## Rnaseh2c (Ribonuclease H2 subunit C), Mus musculus [Q9CQ18]

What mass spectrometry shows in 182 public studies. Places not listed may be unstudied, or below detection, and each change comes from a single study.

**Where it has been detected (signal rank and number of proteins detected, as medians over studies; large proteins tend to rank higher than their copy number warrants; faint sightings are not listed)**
- bone marrow inflammatory monocytes  no. 990 of 6700 (1 study)
- femur  no. 1000 of 6200 (1 study)
- pancreatic epithelial cells  no. 1000 of 5400 (1 study)
- pelvis  no. 1200 of 6100 (1 study)
- forearm bone  no. 1200 of 6400 (1 study)
- blastocyst  no. 1400 of 5200 (2 studies)
- neuroblastoma tumor  no. 1900 of 8200 (2 studies, 1800 to 2000)
- embryonic cerebral cortex  no. 1700 of 6200 (2 studies, 1400 to 2000)
- BV-2 cells  no. 1900 of 6200 (3 studies, 1100 to 2000)
- CGR8 cells  no. 1900 of 6000 (1 study)
- ovary  no. 2300 of 7900 (1 study)
- CD4+ T cells  no. 2200 of 7100 (7 studies, 1000 to 4100)
- bone marrow pro/pre-B cells  no. 1700 of 4200 (1 study)
- CD8+ T cells  no. 2100 of 6500 (10 studies, middle half 1400 to 2800)
- spleen  no. 2400 of 7800 (8 studies, middle half 2100 to 3100)
- E0771 cells  no. 2100 of 6000 (1 study)
- thymus  no. 2500 of 7800 (3 studies, 1500 to 3300)
- Hoxb8-FL cells  no. 1400 of 2600 (1 study)
- bone marrow monocytes  no. 1800 of 4100 (1 study)
- immortalized bone marrow-derived macrophages  no. 2000 of 5100 (3 studies, 1600 to 2800)
- testis  no. 2700 of 8900 (2 studies, 2000 to 3400)
- embryonic stem cells  no. 2100 of 5500 (18 studies, middle half 1800 to 3100)
- retinal progenitor cells  no. 2000 of 4700 (1 study)
- small cell lung cancer cells  no. 2200 of 5700 (1 study)
- spermatocytes  no. 2500 of 7000 (1 study)
- AML cells  no. 2300 of 5600 (1 study)
- blood progenitor cells  no. 2800 of 8300 (1 study)
- T cells  no. 2500 of 6800 (2 studies, 2200 to 2900)
- mammary tumor cells  no. 1600 of 2700 (1 study)
- pre-B cells  no. 1700 of 3000 (2 studies, 1600 to 1700)
- pancreatic cancer cells  no. 2700 of 7100 (1 study)
- spleen T cells  no. 1800 of 3300 (1 study)
- BMA3.1A7 cells  no. 2400 of 5500 (1 study)
- calvaria  no. 2200 of 4600 (1 study)
- intestine  no. 2900 of 7800 (2 studies, 2300 to 3400)
- activated splenocytes  no. 2300 of 5000 (1 study)
- RAW264.7 cells  no. 2500 of 5700 (2 studies, 2300 to 2600)
- Ba/F3 cells  no. 2400 of 5300 (2 studies)
- Hoxb8 progenitor cells  no. 2300 of 4800 (1 study)
- Th2 cells  no. 2800 of 7200 (2 studies, 2700 to 3000)
- cytotoxic T cells  no. 2700 of 6600 (5 studies, 2300 to 3200)
- spermatogonia  no. 2600 of 5900 (2 studies, 2300 to 3000)
- somites  no. 3000 of 7500 (1 study)
- neural stem cells  no. 2700 of 6200 (2 studies, 2100 to 3400)
- lung adenocarcinoma cells  no. 2600 of 5500 (1 study)
- mast cells  no. 2900 of 6600 (1 study)
- splenic red pulp macrophages  no. 2900 of 6400 (1 study)
- posterior presomitic mesoderm  no. 3100 of 7400 (1 study)
- anterior presomitic mesoderm  no. 3200 of 7500 (1 study)
- alveolar macrophages  no. 2300 of 4000 (1 study)
- pluripotent stem cells  no. 3100 of 7000 (1 study)
- lung tumor  no. 2500 of 4400 (1 study)
- mIMCD3 cells  no. 2800 of 5400 (1 study)
- microglia  no. 3500 of 8300 (2 studies, 2600 to 4300)
- pancreatic cancer organoids  no. 2800 of 5100 (1 study)
- C2C12 myotubes  no. 2300 of 3600 (1 study)
- bone marrow-derived macrophages  no. 3100 of 6300 (5 studies, 2700 to 3800)
- cardiac outflow tract  no. 3100 of 6200 (1 study)
- preMegE bone marrow progenitors  no. 2600 of 4200 (1 study)
- GT1-7 cells  no. 2400 of 3700 (1 study)
- inhibitory forebrain neurons  no. 2500 of 3800 (1 study)
- immortalized macrophages  no. 2800 of 4900 (1 study)
- ML-1 cells  no. 3400 of 7000 (1 study)
- colon  no. 3800 of 8800 (3 studies, 3700 to 5300)
- neocortex  no. 2900 of 5100 (1 study)
- J774A.1 cells  no. 3200 of 5900 (1 study)
- embryonic fibroblasts  no. 3300 of 6400 (10 studies, middle half 2800 to 3700)
- hematopoietic progenitor cells  no. 3400 of 6600 (1 study)
- lymph node T cells  no. 3500 of 7000 (1 study)
- spleen B cells  no. 3300 of 5900 (2 studies, 2700 to 3900)
- marginal zone B cells  no. 3000 of 4900 (1 study)
- splenic marginal zone B cells  no. 3000 of 4900 (1 study)
- B cells  no. 3400 of 6000 (1 study)
- IMG microglial cells  no. 3900 of 7700 (2 studies)
- MutuDC cells  no. 3600 of 6400 (1 study)
- activated B cells  no. 3900 of 7800 (2 studies, 3200 to 4700)
- kidney tubules  no. 3500 of 6100 (2 studies, 2700 to 4300)
- preosteoclasts  no. 3400 of 5600 (1 study)
- kidney  no. 3800 of 7100 (4 studies, 3300 to 5100)
- head  no. 3500 of 5800 (1 study)
- retina  no. 3600 of 6100 (2 studies, 1900 to 5300)
- stomach  no. 4200 of 8000 (2 studies, 4100 to 4300)
- γδT17 cells  no. 3700 of 6100 (1 study)
- gastruloids  no. 3400 of 5000 (1 study)
- iKras PDAC cells  no. 3500 of 5100 (1 study)
- intestinal epithelial cells  no. 4200 of 7300 (1 study)
- embryo head  no. 4300 of 7400 (1 study)
- muscle stem cells  no. 3800 of 5800 (2 studies, 3000 to 4600)
- fibroblasts  no. 4500 of 7900 (1 study)
- MIN6 cells  no. 3800 of 5600 (2 studies, 2000 to 5600)
- liver  no. 4200 of 6800 (9 studies, middle half 3600 to 5100)
- colon epithelial cells  no. 4600 of 7700 (1 study)
- gonadal white adipocytes  no. 4800 of 7600 (1 study)
- lung  no. 5200 of 8800 (4 studies, 4100 to 5700)
- NIH-3T3 cells  no. 4600 of 6800 (1 study)
- spinal cord stem cell cultures  no. 4900 of 7700 (1 study)
- peritoneal macrophages  no. 4600 of 6800 (1 study)
- glomeruli  no. 5700 of 9700 (1 study)
- B16-F10 cells  no. 5000 of 7400 (1 study)
- spinal cord macrophages  no. 5700 of 8400 (1 study)

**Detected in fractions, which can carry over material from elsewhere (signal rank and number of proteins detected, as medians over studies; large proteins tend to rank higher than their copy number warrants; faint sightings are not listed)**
- bone marrow, cytoplasm  no. 2100 of 8000 (1 study)
- bone marrow, membranes  no. 2400 of 8500 (1 study)

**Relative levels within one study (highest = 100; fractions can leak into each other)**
- blastocyst 100, morula 26, late 1-cell embryo 24
- BV-2 cells 100, microglia 53, cultured microglia 7
- fractions of neural stem cells: cytosol 100, whole 53, nucleus 21

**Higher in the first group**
- B cells purified from lymph nodes of adult C57BL/6 mice; anti-IgM + anti-CD40 (40 h) vs naive: 1.7-fold (n=3)
- B cells purified from lymph nodes of adult C57BL/6 mice; anti-IgM + anti-CD40 + IL-4 (40 h) vs naive: 1.6-fold (n=3)
- B cells purified from lymph nodes of adult C57BL/6 mice; anti-IgM + IL-4 (40 h) vs naive: 1.5-fold (n=3)
- CD8+ T cells from wild-type mice; CD3/CD28 stimulation for 48 h vs not stimulated, Foxk1 knockout: 1.7-fold (n=4)
- livers of adult female mice after 24 h fasting; hepatocyte Tsc1 knockout vs wild type: 1.4-fold (n=4)
- livers of adult female mice after 24 h fasting; hepatocyte Tsc1 knockout with RagA GTP vs wild type: 1.4-fold (n=4)
- CD11b-positive microglia isolated from cerebrum of mice; APP NL-G-F knock-in vs wild type, 12 months old: 1.7-fold (n=3)
- pancreas of mice; cerulein-induced acute pancreatitis vs sham: 1.5-fold (n=6)
- right ventricle of mice; Pkp2 conditional knockout vs control: 1.8-fold (n=5)
- sciatic nerve of 4-week-old female mice; spared nerve injury vs sham surgery, 14 days after: quantified only in female 4w SNI d14 (n=5)

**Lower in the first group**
- splenic CD23+ B cells from mice, purified and stimulated in vitro; TLR9 ligand added vs none, in wild-type B cells stimulated with anti-IgM and anti-CD40: 1.4-fold (n=4)
- splenic CD23+ B cells from mice, purified and stimulated in vitro; TLR9 ligand added vs none, in Rock1 knockout B cells stimulated with anti-IgM and anti-CD40: 1.3-fold (n=4)
- cytoplasmic fraction of bone marrow cells from INR leukemic mice co-cultured with bone marrow endothelial cells; Compound 27 Elovl1 inhibitor (5 days) vs vehicle: 1.8-fold (n=3)
- membrane fraction of bone marrow cells from INR leukemic mice co-cultured with bone marrow endothelial cells; Compound 27 Elovl1 inhibitor (7 days) vs vehicle: 2.9-fold (n=3)
- sorted CD45-intermediate B220-intermediate IgM-negative pro- and pre-B cell precursors from bone marrow of mice; leukemia with heterozygous mutant IL7R vs control pro/pre-B cells: 1.6-fold (n=3)
- primary CD4+ T cells from mice transduced with an empty vector; CD3/CD28 activation for 24 h vs non-stimulated, empty vector: 1.6-fold (n=4)
- primary CD4+ T cells from mice transduced with an empty vector; CD3/CD28 activation for 48 h vs non-stimulated, empty vector: 1.5-fold (n=4)
- CD8 T cells from spleen of mice; Ant2 knockout vs wild type: 1.7-fold (n=5)
- mouse embryonic fibroblasts and early iPSC colonies during reprogramming with Yamanaka factors; CYLD-deficient vs wild-type, day 3 of reprogramming: 3-fold (n=3)
- mouse embryonic fibroblasts and early iPSC colonies during reprogramming with Yamanaka factors; CYLD-deficient vs wild-type, day 4 of reprogramming: 2.5-fold (n=3)
- mouse embryonic stem cells (E14TG2a) differentiated towards epiblast-like cells; 48 h of epiblast-like cell induction vs untreated: 1.6-fold (n=4)
- mouse embryonic stem cells (E14TG2a) differentiated towards epiblast-like cells; 72 h of epiblast-like cell induction vs untreated: 1.7-fold (n=4)
- mouse E14Tg2a embryonic stem cells; epiblast-like stem cells (72 h) vs 2iL ground state: 1.8-fold (n=3)
- mouse E14Tg2a embryonic stem cells; 2iL to serum/LIF for 1 day vs 2iL: 1.6-fold (n=3)
- mouse E14Tg2a embryonic stem cells; 2iL to serum/LIF for 3 days vs 2iL: 2-fold (n=3)
- mouse E14Tg2a embryonic stem cells; 2iL to serum/LIF for 7 days vs 2iL: 1.8-fold (n=3)
- mouse embryonic stem cell lines cultured in 2i medium without feeders; NOD vs B6 strain background: 1.5-fold (n=9)
- neutrophils differentiated from mouse Hoxb8 cells for 4 days vs mouse Hoxb8 cell-derived progenitors, before differentiation; day 4 neutrophils vs day 0 progenitors, control cells: 1.8-fold (n=3)
- immortalized bone-marrow-derived macrophages from mice; extracellular Kdo2-lipid A (1 ng/mL, 24 h) vs untreated: 2.6-fold (n=3)
- immortalized bone-marrow-derived macrophages from mice; Pam3CSK4 priming then transfected Kdo2-lipid A vs untreated: 2.5-fold (n=3)
- liver of male C57BL/6 mice; NPLC0393 vs no NPLC0393, both with CCl4: 1.5-fold (n=3)
- mouse embryonic fibroblast (MEF) cells; osmotic stress (sucrose 450 mosm/L, 24 h) vs control medium, both Bpgm knockdown: quantified only in siBPGM control (n=5)
- neocortex lysate of CD-1 mice; P0 vs E17: 1.8-fold (n=3)
- oocytes isolated from mouse ovaries; postnatal day 5 vs day 2: 4.1-fold (n=6)
- primary hepatocytes isolated from liver of adult male C57BL/6NTac mice and 2D-cultured vs liver of adult male C57BL/6NTac mice; 24 h 2D culture of primary hepatocytes vs whole liver: 2.3-fold (n=8)
- sorted male germ cells from mouse testis; zygotene vs leptotene spermatocytes: 3.2-fold (n=3)
- sorted male germ cells from mouse testis; early diplotene vs late pachytene spermatocytes: 10-fold (n=3)
- spleen of C57BL/6J mice; 4 weeks vs 1 week of age: 1.9-fold (n=10)
- splenic B cells from adult C57BL/6J mice; fluvastatin pre-treatment vs none, both LPS + IL-4 in normal medium: 1.5-fold (n=4)
- subcutaneous white adipose tissue of male C57BL/6J mice; cold (5 °C) vs thermoneutral (30 °C), 3 weeks: 1.9-fold (n=5)

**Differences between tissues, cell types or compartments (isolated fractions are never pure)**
- Mus musculus nuclear extract; kidney vs liver, ZT4: 1.5-fold higher (n=3)
- mouse neural stem cells; nucleus vs whole cell input: 2.5-fold lower (n=4)
- mouse neural stem cells; nucleus vs cytosol: 4.8-fold lower (n=4)
- Mus musculus; pDC vs cDC1: 1.6-fold lower (n=4)
- Mus musculus; preCFU-E vs preMegE, both wild type: 1.6-fold lower (n=3)
- Mus musculus; thymus vs spleen: 1.7-fold higher (n=3)